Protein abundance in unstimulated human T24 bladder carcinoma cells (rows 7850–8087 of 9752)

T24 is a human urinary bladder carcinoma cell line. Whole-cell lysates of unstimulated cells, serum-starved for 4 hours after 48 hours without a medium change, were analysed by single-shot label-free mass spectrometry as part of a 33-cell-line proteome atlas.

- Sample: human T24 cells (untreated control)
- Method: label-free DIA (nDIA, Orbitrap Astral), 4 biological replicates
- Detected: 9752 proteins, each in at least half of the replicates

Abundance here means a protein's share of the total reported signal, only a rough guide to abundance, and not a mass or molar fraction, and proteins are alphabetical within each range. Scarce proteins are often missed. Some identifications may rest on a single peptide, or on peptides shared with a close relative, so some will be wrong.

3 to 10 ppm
(Lyso)-N-acylphosphatidylethanolamine lipase (ABHD4); Activin receptor type-1B (ACVR1B); tRNA-specific adenosine deaminase 2 (ADAT2); Adenylate cyclase type 5 (ADCY5); UDP-N-acetylglucosamine transferase subunit ALG14 (ALG14); DNA oxidative demethylase ALKBH2 (ALKBH2); Ankyrin repeat domain-containing protein 16 (ANKRD16); Ankyrin repeat domain-containing protein 39 (ANKRD39); Amyloid-beta A4 precursor protein-binding family A member 3 (APBA3); Rho GTPase-activating protein 31 (ARHGAP31); Ankyrin repeat and SOCS box protein 7 (ASB7); Ataxin-1 (ATXN1); UDP-GlcNAc:betaGal beta-1,3-N-acetylglucosaminyltransferase 9 (B3GNT9); Beta-1,4-galactosyltransferase 3 (B4GALT3); BBSome complex member BBS4 (BBS4).
BBSome complex member BBS5 (BBS5); Breast carcinoma-amplified sequence 4 (BCAS4); Apoptosis regulator Bcl-2 (BCL2); Golgin-45 (BLZF1); BLOC-1-related complex subunit 8 (BORCS8); Seipin (BSCL2); Butyrophilin subfamily 2 member A2 (BTN2A2); UPF0729 protein C18orf32 (C18orf32); Protein C19orf12 (C19orf12); UPF0688 protein C1orf174 (C1orf174); Phospholipid transfer protein C2CD2L (C2CD2L); C2 domain-containing protein 3 (C2CD3); Uncharacterized protein C9orf40 (C9orf40); Coiled-coil domain-containing protein 116 (CCDC116); Coiled-coil domain-containing protein 32 (CCDC32).
Hsp90 co-chaperone Cdc37-like 1 (CDC37L1); Centromere protein K (CENPK); Centromere protein O (CENPO); E3 ubiquitin-protein ligase CHFR (CHFR); Collagen alpha-5(IV) chain (COL4A5); E3 ubiquitin-protein ligase COP1 (COP1); Coenzyme Q-binding protein COQ10 homolog B, mitochondrial (COQ10B); Cytochrome c oxidase assembly protein COX14 (COX14); DNA-directed RNA polymerase III subunit RPC9 (CRCP); Cysteine-rich motor neuron 1 protein (CRIM1); Cullin-9 (CUL9); DALR anticodon-binding domain-containing protein 3 (DALRD3); DDB1- and CUL4-associated factor 8-like protein 2 (DCAF8L2); Deformed epidermal autoregulatory factor 1 homolog (DEAF1); DENN domain-containing protein 11 (DENND11).
Dickkopf-related protein 3 (DKK3); Probable C-mannosyltransferase DPY19L4 (DPY19L4); D-aminoacyl-tRNA deacylase 2 (DTD2); Dynein light chain Tctex-type protein 2B (DYNLT2B); ER degradation-enhancing alpha-mannosidase-like protein 1 (EDEM1); Eukaryotic translation initiation factor 2-alpha kinase 3 (EIF2AK3); ETS-related transcription factor Elf-4 (ELF4); Protein phosphatase 1 regulatory subunit 29 (ELFN2); Epithelial membrane protein 3 (EMP3); Nucleoside diphosphate phosphatase ENTPD5 (ENTPD5); Endosome-associated-trafficking regulator 1 (ENTR1); Band 4.1-like protein 4A (EPB41L4A); Glutamate-rich protein 5 (ERICH5); Serine/threonine-protein kinase/endoribonuclease IRE1 (ERN1); Protein FAM3A (FAM3A).
Protein FAM53C (FAM53C); F-box/LRR-repeat protein 17 (FBXL17); F-box/LRR-repeat protein 19 (FBXL19); F-box only protein 33 (FBXO33); F-box only protein 9 (FBXO9); F-box/WD repeat-containing protein 2 (FBXW2); Ferredoxin-2, mitochondrial (FDX2); Protein fem-1 homolog C (FEM1C); Ferry endosomal RAB5 effector complex subunit 3 (FERRY3); Flt3-interacting zinc finger protein 1 (FIZ1); Formin-1 (FMN1); Fos-related antigen 2 (FOSL2); Forkhead box protein M1 (FOXM1); FERM domain-containing protein 3 (FRMD3); FERM domain-containing protein 5 (FRMD5).
Fibrous sheath-interacting protein 2 (FSIP2); Follistatin (FST); Frizzled-1 (FZD1); GRB2-associated-binding protein 1 (GAB1); Guanylate-binding protein 4 (GBP4); Beta-1,3-galactosyl-O-glycosyl-glycoprotein beta-1,6-N-acetylglucosaminyltransferase (GCNT1); Glioma pathogenesis-related protein 1 (GLIPR1); Glia maturation factor gamma (GMFG); Glycerol-3-phosphate acyltransferase 3 (GPAT3); Vasculin-like protein 1 (GPBP1L1); Growth factor receptor-bound protein 7 (GRB7); General transcription factor II-I repeat domain-containing protein 1 (GTF2IRD1); Very-long-chain (3R)-3-hydroxyacyl-CoA dehydratase 4 (HACD4); Tyrosine-protein kinase HCK (HCK); Hematopoietically-expressed homeobox protein HHEX (HHEX).
Zinc finger protein 40 (HIVEP1); Putative HLA class I histocompatibility antigen, alpha chain H (HLA-H); Homeobox protein Hox-B6 (HOXB6); Homeobox protein Hox-C13 (HOXC13); Interferon gamma receptor 1 (IFNGR1); Intraflagellar transport protein 46 homolog (IFT46); Inositol-trisphosphate 3-kinase A (ITPKA); 2-oxoglutarate and iron-dependent oxygenase JMJD4 (JMJD4); JmjC domain-containing protein 8 (JMJD8); Lysine-specific demethylase 5B (KDM5B); Bifunctional peptidase and arginyl-hydroxylase JMJD5 (KDM8); Protein TALPID3 (KIAA0586); Kelch domain-containing protein 2 (KLHDC2); Kelch-like protein 20 (KLHL20); Protein LDOC1 (LDOC1).
Protein lin-52 homolog (LIN52); Limb region 1 protein homolog (LMBR1); G-protein coupled receptor-associated protein LMBRD2 (LMBRD2); Leucine-rich repeats and immunoglobulin-like domains protein 1 (LRIG1); Latent-transforming growth factor beta-binding protein 3 (LTBP3); LYR motif-containing protein 1 (LYRM1); Mastermind-like protein 2 (MAML2); Mitogen-activated protein kinase kinase kinase 3 (MAP3K3); MAPK regulated corepressor interacting protein 2 (MCRIP2); Mediator of RNA polymerase II transcription subunit 26 (MED26); Mediator of RNA polymerase II transcription subunit 7 (MED7); E3 ubiquitin-protein ligase MIB2 (MIB2); Mesoderm induction early response protein 3 (MIER3); Mitoguardin 1 (MIGA1); Mitoguardin 2 (MIGA2).
DNA mismatch repair protein Mlh3 (MLH3); Protein AF-17 (MLLT6); MAGUK p55 subfamily member 2 (MPP2); rRNA methyltransferase 2, mitochondrial (MRM2); Large ribosomal subunit protein mL42 (MRPL42); Magnesium transporter MRS2 homolog, mitochondrial (MRS2); Peptide chain release factor 1, mitochondrial (MTRF1); Myb-related protein B (MYBL2); Protein NATD1 (NATD1); Neurobeachin-like protein 2 (NBEAL2); Endonuclease 8-like 2 (NEIL2); Nuclear factor of activated T-cells, cytoplasmic 3 (NFATC3); Carboxyl-terminal PDZ ligand of neuronal nitric oxide synthase protein (NOS1AP); Transmembrane prolyl 4-hydroxylase (P4HTM); PAXIP1-associated glutamate-rich protein 1 (PAGR1).
cAMP and cAMP-inhibited cGMP 3',5'-cyclic phosphodiesterase 10A (PDE10A); Protein PET117 homolog, mitochondrial (PET117); Peroxisomal targeting signal 2 receptor (PEX7); GPI inositol-deacylase (PGAP1); Pleckstrin homology-like domain family A member 3 (PHLDA3); 5-phosphohydroxy-L-lysine phospho-lyase (PHYKPL); E3 SUMO-protein ligase PIAS3 (PIAS3); E3 SUMO-protein ligase PIAS4 (PIAS4); GPI alpha-1,2-mannosyltransferase 3 (PIGB); GPI alpha-1,4-mannosyltransferase I, catalytic subunit (PIGM); Glucosaminyl-phosphatidylinositol-acyltransferase PIGW (PIGW); Phosphatidylinositol 4,5-bisphosphate 3-kinase catalytic subunit gamma isoform (PIK3CG); cAMP-dependent protein kinase inhibitor alpha (PKIA); Pleckstrin homology domain-containing family G member 5 (PLEKHG5); DNA-directed RNA polymerase I subunit RPA12 (POLR1H).
Protein O-mannosyl-transferase 1 (POMT1); Protein phosphatase 1D (PPM1D); Protein phosphatase 1 regulatory subunit 16A (PPP1R16A); Serine/threonine-protein phosphatase 2A regulatory subunit B'' subunit beta (PPP2R3B); PR domain zinc finger protein 4 (PRDM4); Protein arginine N-methyltransferase 2 (PRMT2); Gamma-secretase subunit PEN-2 (PSENEN); Protein tyrosine phosphatase type IVA 1 (PTP4A1); Ras-related protein Rab-28 (RAB28); DNA repair protein RAD51 homolog 2 (RAD51B); Retinoblastoma-like protein 2 (RBL2); RNA-binding protein 41 (RBM41); RCC1 and BTB domain-containing protein 2 (RCBTB2); Rhomboid-related protein 4 (RHBDD1); E3 ubiquitin-protein ligase RNF168 (RNF168).
E3 ubiquitin-protein ligase NRDP1 (RNF41); E3 ubiquitin-protein ligase RNFT1 (RNFT1); Roundabout homolog 1 (ROBO1); Protein rogdi homolog (ROGDI); Protein fantom (RPGRIP1L); Protein Smaug homolog 1 (SAMD4A); Sodium channel and clathrin linker 1 (SCLT1); Semaphorin-3A (SEMA3A); Sentrin-specific protease 2 (SENP2); Sentrin-specific protease 6 (SENP6); Small EDRK-rich factor 2 (SERF2); Histone-lysine N-methyltransferase SETD1B (SETD1B); Phosphatidylcholine:ceramide cholinephosphotransferase 1 (SGMS1); SH3 domain-binding protein 5-like (SH3BP5L); Apoptosis regulatory protein Siva (SIVA1).
Solute carrier family 25 member 16 (SLC25A16); Kidney mitochondrial carrier protein 1 (SLC25A30); CMP-sialic acid transporter (SLC35A1); Sodium/calcium exchanger 2 (SLC8A2); Small integral membrane protein 8 (SMIM8); Spermine oxidase (SMOX); SNF-related serine/threonine-protein kinase (SNRK); Testican-1 (SPOCK1); Sprouty-related, EVH1 domain-containing protein 1 (SPRED1); Sterol regulatory element-binding protein 1 (SREBF1); Single-stranded DNA-binding protein 3 (SSBP3); CMP-N-acetylneuraminate-beta-galactosamide-alpha-2,3-sialyltransferase 1 (ST3GAL1); CMP-N-acetylneuraminate-beta-galactosamide-alpha-2,3-sialyltransferase 2 (ST3GAL2); Serine/threonine-protein kinase STK11 (STK11); Synaptogyrin-3 (SYNGR3).
3'-5' RNA nuclease TATDN2 (TATDN2); Deoxyribonuclease TATDN3 (TATDN3); Transcription factor E2-alpha (TCF3); Rho guanine nucleotide exchange factor TIAM1 (TIAM1); TERF1-interacting nuclear factor 2 (TINF2); TIMELESS-interacting protein (TIPIN); Transmembrane protein 161A (TMEM161A); Transmembrane protein 208 (TMEM208); Insulin-like growth factor-binding protein 3 receptor (TMEM219); Transmembrane protein 50B (TMEM50B); Meckelin (TMEM67); Non-receptor tyrosine-protein kinase TNK1 (TNK1); Activated CDC42 kinase 1 (TNK2); E3 ubiquitin-protein ligase Topors (TOPORS); TNF receptor-associated factor 3 (TRAF3).
E3 ubiquitin-protein ligase TRIM38 (TRIM38); Tetraspanin-15 (TSPAN15); Tetraspanin-6 (TSPAN6); Transcription termination factor 1 (TTF1); Tubulin alpha-8 chain (TUBA8); Tubulin epsilon chain (TUBE1); NEDD8-conjugating enzyme UBE2F (UBE2F); UBX domain-containing protein 2B (UBXN2B); Protein unc-119 homolog A (UNC119); UV-stimulated scaffold protein A (UVSSA); Vacuolar protein sorting-associated protein 54 (VPS54); WD repeat and FYVE domain-containing protein 2 (WDFY2); XK-related protein 8 (XKR8); Xylosyltransferase 2 (XYLT2); Ubiquitin thioesterase OTU1 (YOD1).
Zinc finger and BTB domain-containing protein 4 (ZBTB4); Zinc finger and BTB domain-containing protein 7A (ZBTB7A); Zinc finger CCCH domain-containing protein 8 (ZC3H8); Zinc finger CCHC domain-containing protein 24 (ZCCHC24); Zinc finger protein 136 (ZNF136); Zinc finger protein OZF (ZNF146); Zinc finger protein 507 (ZNF507); Zinc finger protein 764 (ZNF764); Zinc finger protein 8 (ZNF8); Zinc finger protein 92 (ZNF92); Zinc finger HIT domain-containing protein 3 (ZNHIT3); E3 ubiquitin-protein ligase ZNRF1 (ZNRF1); DNA annealing helicase and endonuclease ZRANB3 (ZRANB3).